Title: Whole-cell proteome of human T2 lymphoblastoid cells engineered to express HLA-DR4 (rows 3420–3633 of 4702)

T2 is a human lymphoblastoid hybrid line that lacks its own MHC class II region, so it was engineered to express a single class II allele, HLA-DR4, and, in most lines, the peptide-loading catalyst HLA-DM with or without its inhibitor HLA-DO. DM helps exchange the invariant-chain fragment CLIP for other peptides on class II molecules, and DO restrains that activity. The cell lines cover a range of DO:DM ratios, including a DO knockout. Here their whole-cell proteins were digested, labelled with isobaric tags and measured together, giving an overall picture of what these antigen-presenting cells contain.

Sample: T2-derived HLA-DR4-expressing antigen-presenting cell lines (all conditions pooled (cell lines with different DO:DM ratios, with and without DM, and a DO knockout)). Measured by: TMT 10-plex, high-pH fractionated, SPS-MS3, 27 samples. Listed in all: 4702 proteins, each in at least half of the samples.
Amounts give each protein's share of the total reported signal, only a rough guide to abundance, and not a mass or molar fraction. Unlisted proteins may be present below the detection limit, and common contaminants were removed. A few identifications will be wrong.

3420. PCCB Propionyl-CoA carboxylase beta chain, mitochondrial; 39 ppm, found in 18 of 27
3421. SMG8 Nonsense-mediated mRNA decay factor SMG8; 39 ppm
3422. CIZ1 Cip1-interacting zinc finger protein; 39 ppm
3423. PPP3CA Serine/threonine-protein phosphatase; 39 ppm
3424. HLA-DMB HLA class II histocompatibility antigen, DM beta chain; 39 ppm, found in 24 of 27
3425. CHMP5 Charged multivesicular body protein 5; 39 ppm
3426. RAD23A UV excision repair protein RAD23 homolog A; 39 ppm, found in 18 of 27
3427. ACADSB Short/branched chain specific acyl-CoA dehydrogenase, mitochondrial; 39 ppm, found in 18 of 27
3428. MAP3K4 Mitogen-activated protein kinase kinase kinase 4; 39 ppm
3429. USP19 USP19 protein; 38 ppm
3430. KIF22 Kinesin-like protein KIF22; 38 ppm, found in 18 of 27
3431. PLEKHF2 Pleckstrin homology domain-containing family F member 2; 38 ppm
3432. MAN1B1 Endoplasmic reticulum mannosyl-oligosaccharide 1,2-alpha-mannosidase; 38 ppm, found in 18 of 27
3433. CLCC1 Chloride channel CLIC-like 1, isoform CRA_b; 38 ppm, found in 18 of 27
3434. IMP3 U3 small nucleolar ribonucleoprotein protein IMP3; 38 ppm
3435. hCG_2025883 HCG2025883, isoform CRA_c; 38 ppm
3436. B2RBA0 cDNA, FLJ95388, highly similar to Homo sapiens step II splicing factor SLU7 (SLU7), mRNA; 38 ppm
3437. RAI1 Retinoic acid-induced protein 1; 38 ppm, found in 18 of 27
3438. A0A0G2R4E5 MLL4/GPS2 fusion protein; 38 ppm, found in 18 of 27
3439. A8K9X0 Protein YIPF; 38 ppm, found in 18 of 27
3440. TNKS1BP1 182 kDa tankyrase-1-binding protein; 38 ppm
3441. PHF23 PHD finger protein 23; 38 ppm
3442. SPATS2 Spermatogenesis associated, serine-rich 2, isoform CRA_a; 38 ppm
3443. TJAP1 Tight junction-associated protein 1; 38 ppm, found in 18 of 27
3444. TTI1 TELO2-interacting protein 1 homolog; 38 ppm, found in 18 of 27
3445. BTF3L4 Transcription factor BTF3 homolog 4; 38 ppm
3446. FAM234A Protein FAM234A; 38 ppm, found in 18 of 27
3447. POLB DNA polymerase beta; 38 ppm, found in 18 of 27
3448. RNASEH2C Ribonuclease H2 subunit C; 38 ppm, found in 18 of 27
3449. DCTD Deoxycytidylate deaminase; 38 ppm
3450. TIGAR Fructose-2,6-bisphosphatase TIGAR; 38 ppm
3451. NUCB2 Nucleobindin 2, isoform CRA_b; 38 ppm
3452. A8K1M4 cDNA FLJ76754, highly similar to Homo sapiens MIS12 homolog (yeast) (MIS12), mRNA; 38 ppm
3453. MKRN2 E3 ubiquitin-protein ligase makorin-2; 38 ppm
3454. FLYWCH2 FLYWCH family member 2; 38 ppm, found in 18 of 27
3455. ABHD11 sn-1-specific diacylglycerol lipase ABHD11; 38 ppm
3456. PAN2 PAN2-PAN3 deadenylation complex catalytic subunit PAN2; 38 ppm, found in 18 of 27
3457. CDYL Chromodomain Y-like protein; 38 ppm
3458. PIKFYVE 1-phosphatidylinositol 3-phosphate 5-kinase; 38 ppm, found in 18 of 27
3459. A8K0F7 cDNA FLJ76587, highly similar to Homo sapiens vitamin K epoxide reductase complex, subunit 1-like 1 (VKORC1L1), mRNA; 38 ppm
3460. PHF21A PHD finger protein 21A; 38 ppm, found in 18 of 27
3461. ACT Actin-like protein; 37 ppm
3462. Q53H79 Actin-related protein 10; 37 ppm, found in 18 of 27
3463. UQCC2 Ubiquinol-cytochrome c reductase complex assembly factor 2; 37 ppm
3464. VPS41 Vacuolar protein sorting-associated protein 41 homolog; 37 ppm, found in 18 of 27
3465. IMP4 U3 small nucleolar ribonucleoprotein protein IMP4; 37 ppm
3466. CCDC102A Coiled-coil domain-containing protein 102A; 37 ppm, found in 18 of 27
3467. SEC24A Protein transport protein Sec24A; 37 ppm
3468. TRIP13 Pachytene checkpoint protein 2 homolog; 37 ppm, found in 18 of 27
3469. SRD5A3 Polyprenal reductase; 37 ppm
3470. MIB1 E3 ubiquitin-protein ligase MIB1; 37 ppm, found in 18 of 27
3471. CAPNS1 Calpain small subunit 1; 37 ppm
3472. SAMD1 Sterile alpha motif domain-containing protein 1; 37 ppm
3473. TAF12 Transcription initiation factor TFIID subunit 12; 37 ppm, found in 18 of 27
3474. ABRACL Costars family protein ABRACL; 37 ppm, found in 26 of 27
3475. CRIP1 Cysteine-rich protein 1; 37 ppm
3476. STXBP6 Syntaxin-binding protein 6; 37 ppm
3477. CD82 CD82 antigen; 37 ppm
3478. PIGT GPI-anchor transamidase component PIGT; 37 ppm, found in 18 of 27
3479. PRKD2 Serine/threonine-protein kinase D2; 37 ppm
3480. MRPS25 Small ribosomal subunit protein mS25; 37 ppm
3481. TBC1D1 TBC1 domain family member 1; 37 ppm, found in 18 of 27
3482. TRAF4 TNF receptor-associated factor 4, isoform CRA_b; 37 ppm
3483. B4E1T5 cDNA FLJ55764, highly similar to Apolipoprotein-L2; 37 ppm
3484. RBM15B Putative RNA-binding protein 15B; 37 ppm, found in 18 of 27
3485. C14orf150 Chromosome 14 open reading frame 150, isoform CRA_a; 37 ppm
3486. CHLSN Protein cholesin; 37 ppm
3487. APOBEC3D DNA dC->dU-editing enzyme APOBEC-3D; 37 ppm
3488. SUV39H2 Histone-lysine N-methyltransferase SUV39H2; 37 ppm
3489. APOE Apolipoprotein E; 37 ppm, found in 18 of 27
3490. E7EQ34 Golgi SNAP receptor complex member 2; 37 ppm
3491. A8K6K2 cDNA FLJ75877, highly similar to Homo sapiens 5'-nucleotidase, cytosolic II (NT5C2), mRNA; 36 ppm, found in 18 of 27
3492. VPS51 Vacuolar protein sorting-associated protein 51 homolog; 36 ppm
3493. NMNAT1 Nicotinamide-nucleotide adenylyltransferase; 36 ppm
3494. ARL2BP ADP-ribosylation factor-like 2 binding protein, isoform CRA_a; 36 ppm
3495. CAMKK2 Calcium/calmodulin-dependent protein kinase kinase 2; 36 ppm
3496. ODR4 Protein odr-4 homolog; 36 ppm
3497. UTX UTX protein; 36 ppm, found in 18 of 27
3498. NCALD Neurocalcin delta, isoform CRA_a; 36 ppm
3499. PFDN4 Prefoldin subunit 4; 36 ppm
3500. KMT2A Histone-lysine N-methyltransferase 2A; 36 ppm
3501. RMND1 Required for meiotic nuclear division protein 1 homolog; 36 ppm, found in 18 of 27
3502. TFCP2 Alpha-globin transcription factor CP2; 36 ppm, found in 18 of 27
3503. ATP6V1D ATPase, H+ transporting, lysosomal 34kDa, V1 subunit D, isoform CRA_a; 36 ppm, found in 18 of 27
3504. ASF1B Histone chaperone ASF1B; 36 ppm, found in 18 of 27
3505. YIPF3 Protein YIPF3; 36 ppm, found in 18 of 27
3506. EXOSC3 Exosome complex component RRP40; 36 ppm
3507. TIFA TRAF-interacting protein with FHA domain-containing protein A; 36 ppm
3508. POLR2D Polymerase (RNA) II (DNA directed) polypeptide D, isoform CRA_a; 36 ppm, found in 18 of 27
3509. A8K0P8 U3 small nucleolar RNA-associated protein 25 homolog; 36 ppm
3510. KIF23 Kinesin-like protein KIF23; 36 ppm
3511. TSG101 Tumor susceptibility gene 101 protein; 36 ppm
3512. SNX14 Sorting nexin-14; 36 ppm, found in 18 of 27
3513. B4DDK9 cDNA FLJ55952, highly similar to Alpha-1,6-mannosyl-glycoprotein2-beta-N- acetylglucosaminyltransferase (EC 2.4.1.143); 36 ppm, found in 18 of 27
3514. HDHD2 Haloacid dehalogenase-like hydrolase domain-containing protein 2; 36 ppm
3515. HOOK3 Protein Hook homolog 3; 36 ppm, found in 18 of 27
3516. HEL-S-43 Protein S100; 36 ppm, found in 18 of 27
3517. C1D Nuclear nucleic acid-binding protein C1D; 36 ppm, found in 18 of 27
3518. B2R8K4 cDNA, FLJ93942, highly similar to Homo sapiens activating transcription factor 1 (ATF1), mRNA; 36 ppm
3519. E5KNX5 DNA polymerase subunit gamma-1; 36 ppm, found in 18 of 27
3520. B4DKQ5 cDNA FLJ54710, highly similar to Target of Myb protein 1; 35 ppm
3521. ZNFX1 Zinc finger, NFX1-type containing 1, isoform CRA_b; 35 ppm
3522. AKNA Microtubule organization protein AKNA; 35 ppm
3523. WIZ Protein Wiz; 35 ppm, found in 18 of 27
3524. PRC1 Protein regulator of cytokinesis 1, isoform CRA_e; 35 ppm
3525. ACYP1 Acylphosphatase; 35 ppm
3526. ABR Active breakpoint cluster region-related protein; 35 ppm, found in 18 of 27
3527. B3KPC7 Actin-related protein 2/3 complex subunit 5; 35 ppm
3528. TCF7 Transcription factor 7; 35 ppm
3529. DSG2 Desmoglein-2; 35 ppm, found in 18 of 27
3530. OTUD4 OTU domain-containing protein 4; 35 ppm, found in 18 of 27
3531. NUBP1 Cytosolic Fe-S cluster assembly factor NUBP1; 35 ppm, found in 18 of 27
3532. PIK3R2 Phosphoinositide-3-kinase, regulatory subunit 2 (P85 beta), isoform CRA_a; 35 ppm
3533. GSTCD Glutathione S-transferase C-terminal domain-containing protein; 35 ppm, found in 18 of 27
3534. CYTH1 Cytohesin-1; 35 ppm
3535. LAMTOR3 Ragulator complex protein LAMTOR3; 35 ppm
3536. B3KNI2 cDNA FLJ14650 fis, clone NT2RP2002185, highly similar to Ubiquilin-1; 35 ppm, found in 18 of 27
3537. ZFYVE1 Zinc finger FYVE domain-containing protein 1; 35 ppm, found in 18 of 27
3538. COMMD7 COMM domain-containing protein 7; 35 ppm, found in 18 of 27
3539. TMEM85 Transmembrane protein 85 isoform 2; 35 ppm, found in 18 of 27
3540. NLE1 Notchless protein homolog 1; 35 ppm, found in 18 of 27
3541. PRNP Major prion protein; 35 ppm
3542. ALAD Delta-aminolevulinic acid dehydratase; 35 ppm, found in 18 of 27
3543. RBM33 RNA-binding protein 33; 35 ppm
3544. NDE1 Nuclear distribution protein nudE homolog 1; 35 ppm
3545. ZNF687 Zinc finger protein 687; 35 ppm, found in 18 of 27
3546. WWP2 NEDD4-like E3 ubiquitin-protein ligase WWP2; 35 ppm, found in 18 of 27
3547. TARBP2 RISC-loading complex subunit TARBP2; 35 ppm, found in 18 of 27
3548. FRG1 Protein FRG1; 35 ppm
3549. DCTN5 Dynactin subunit 5; 35 ppm
3550. MST065 HCG2010808, isoform CRA_a; 35 ppm, found in 18 of 27
3551. UBE2D1 Ubiquitin-conjugating enzyme E2 D1; 35 ppm
3552. ANKFY1 Rabankyrin-5; 35 ppm, found in 18 of 27
3553. A8K9A5 cDNA FLJ78114, highly similar to Homo sapiens thymidylate synthetase, mRNA; 35 ppm
3554. VEZT Vezatin; 35 ppm
3555. FAM32A Family with sequence similarity 32, member A, isoform CRA_a; 35 ppm, found in 18 of 27
3556. GATD1 Glutamine amidotransferase-like class 1 domain-containing protein 1; 35 ppm
3557. TYW3 tRNA wybutosine-synthesizing protein 3 homolog; 35 ppm, found in 18 of 27
3558. FBXO3 F-box only protein 3; 35 ppm, found in 18 of 27
3559. YARS2 Tyrosine--tRNA ligase, mitochondrial; 35 ppm
3560. PTP4A2 Protein tyrosine phosphatase type IVA 2; 35 ppm
3561. B2R5J8 C-C motif chemokine; 35 ppm
3562. GAPVD1 GTPase activating protein and VPS9 domains 1, isoform CRA_d; 35 ppm, found in 18 of 27
3563. NFATC2IP NFATC2-interacting protein; 35 ppm
3564. OGFOD2 2-oxoglutarate and iron-dependent oxygenase domain-containing protein 2; 34 ppm
3565. MRPL18 Large ribosomal subunit protein uL18m; 34 ppm
3566. SCARB1 Scavenger receptor class B, member 1, isoform CRA_b; 34 ppm
3567. ALKBH5 RNA demethylase ALKBH5; 34 ppm, found in 18 of 27
3568. LRRC57 Leucine-rich repeat-containing protein 57; 34 ppm, found in 18 of 27
3569. PRPS2 Ribose-phosphate pyrophosphokinase 2; 34 ppm
3570. B2R9H3 cDNA, FLJ94391, highly similar to Homo sapiens serine (or cysteine) proteinase inhibitor, clade B (ovalbumin), member 8 (SERPINB8), mRNA; 34 ppm, found in 18 of 27
3571. THEX1 Three prime histone mRNA exonuclease 1, isoform CRA_b; 34 ppm, found in 18 of 27
3572. SLC25A10 Solute carrier family 25 (Mitochondrial carrier dicarboxylate transporter), member 10, isoform CRA_a; 34 ppm, found in 18 of 27
3573. NPM3 Nucleoplasmin-3; 34 ppm
3574. ZNF608 Zinc finger protein 608; 34 ppm, found in 18 of 27
3575. DYNLL2 Dynein light chain 2, cytoplasmic; 34 ppm, found in 18 of 27
3576. DENND2D DENN/MADD domain containing 2D, isoform CRA_d; 34 ppm
3577. ASPSCR1 Tether containing UBX domain for GLUT4; 34 ppm
3578. TTC19 Tetratricopeptide repeat domain 19, isoform CRA_a; 34 ppm, found in 18 of 27
3579. TIMM9 Translocase of inner mitochondrial membrane 9 homolog (Yeast), isoform CRA_a; 34 ppm
3580. CPPED1 Serine/threonine-protein phosphatase CPPED1; 34 ppm
3581. CD59 CD59 glycoprotein; 34 ppm, found in 18 of 27
3582. LSM1 U6 snRNA-associated Sm-like protein LSm1; 34 ppm, found in 18 of 27
3583. ATP11B Phospholipid-transporting ATPase IF; 34 ppm, found in 18 of 27
3584. B2RD00 cDNA, FLJ96396, highly similar to Homo sapiens ERO1-like beta (S. cerevisiae) (ERO1LB), mRNA; 34 ppm, found in 18 of 27
3585. PARG Poly (ADP-ribose) glycohydrolase; 34 ppm
3586. GLTP Glycolipid transfer protein, isoform CRA_a; 34 ppm, found in 18 of 27
3587. CDC123 Translation initiation factor eIF2 assembly protein; 34 ppm, found in 18 of 27
3588. CASC3 Cancer susceptibility candidate 3, isoform CRA_a; 34 ppm, found in 18 of 27
3589. ANKRD13A Ankyrin repeat domain-containing protein 13A; 34 ppm, found in 18 of 27
3590. HIST1H1E Histone 1, H1e; 34 ppm, found in 26 of 27
3591. BACC1 BPTF-associated chromatin complex component 1; 34 ppm
3592. Q5U000 Cathepsin Z; 34 ppm
3593. RAB5A RAB5A, member RAS oncogene family, isoform CRA_a; 34 ppm, found in 18 of 27
3594. COQ6 Ubiquinone biosynthesis monooxygenase COQ6, mitochondrial; 34 ppm
3595. ZFAND6 AN1-type zinc finger protein 6; 34 ppm
3596. TAF6 Transcription initiation factor TFIID subunit 6; 34 ppm
3597. B4DJ38 cDNA FLJ56092, highly similar to Pentatricopeptide repeat protein 1; 34 ppm
3598. AMFR E3 ubiquitin-protein ligase AMFR; 33 ppm, found in 18 of 27
3599. C1orf50 Uncharacterized protein C1orf50; 33 ppm, found in 18 of 27
3600. ATAD2B ATPase family AAA domain-containing protein 2B; 33 ppm
3601. DGCR8 Microprocessor complex subunit DGCR8; 33 ppm, found in 18 of 27
3602. ERG28 Ergosterol biosynthetic protein 28 homolog; 33 ppm, found in 18 of 27
3603. AP3S2 AP-3 complex subunit sigma-2; 33 ppm, found in 18 of 27
3604. TTC3 E3 ubiquitin-protein ligase TTC3; 33 ppm, found in 18 of 27
3605. CDC16 CDC16 cell division cycle 16 homolog (S. cerevisiae), isoform CRA_a; 33 ppm
3606. LLPH Protein LLP homolog; 33 ppm
3607. CHEK1 Serine/threonine-protein kinase Chk1; 33 ppm, found in 18 of 27
3608. CDKN2A Tumor suppressor ARF; 33 ppm
3609. STARD7 StAR-related lipid transfer protein 7, mitochondrial; 33 ppm, found in 18 of 27
3610. PDK1 [Pyruvate dehydrogenase (acetyl-transferring)] kinase isozyme 1, mitochondrial; 33 ppm
3611. TLE4 Transducin-like enhancer protein 4; 33 ppm
3612. SNX20 Sorting nexin-20; 33 ppm, found in 18 of 27
3613. MANBA Beta-mannosidase; 33 ppm
3614. SSH1 Protein phosphatase Slingshot homolog 1; 33 ppm, found in 18 of 27
3615. MED12 Mediator of RNA polymerase II transcription subunit 12; 33 ppm
3616. CLNS1A Methylosome subunit pICln; 33 ppm, found in 18 of 27
3617. GSDMD Gasdermin domain containing 1, isoform CRA_d; 33 ppm, found in 18 of 27
3618. V9GZN0 Histone H2A; 33 ppm, found in 18 of 27
3619. FDX1 Adrenodoxin, mitochondrial; 33 ppm
3620. RANBP10 Ran-binding protein 10; 33 ppm, found in 18 of 27
3621. SSBP3 Single-stranded DNA-binding protein 3; 33 ppm, found in 18 of 27
3622. FYB FYN binding protein (FYB-120/130), isoform CRA_b; 33 ppm, found in 18 of 27
3623. HSF1 Heat shock factor protein 1; 33 ppm
3624. INTS11 Integrator complex subunit 11; 32 ppm
3625. LRCH3 DISP complex protein LRCH3; 32 ppm, found in 18 of 27
3626. B2RBW4 DNA ligase; 32 ppm, found in 18 of 27
3627. B4DRX0 cDNA FLJ59401, highly similar to Homo sapiens guanylate binding protein family, member 6 (GBP6), mRNA; 32 ppm
3628. SRC Proto-oncogene tyrosine-protein kinase Src; 32 ppm, found in 18 of 27
3629. TSC22D4 TSC22 domain family protein 4; 32 ppm, found in 18 of 27
3630. DENND1C DENN domain-containing protein 1C; 32 ppm, found in 18 of 27
3631. RPUSD3 Mitochondrial mRNA pseudouridine synthase RPUSD3; 32 ppm, found in 18 of 27
3632. LSM14B Protein LSM14 homolog B; 32 ppm
3633. PWP1 Periodic tryptophan protein 1 homolog; 32 ppm, found in 18 of 27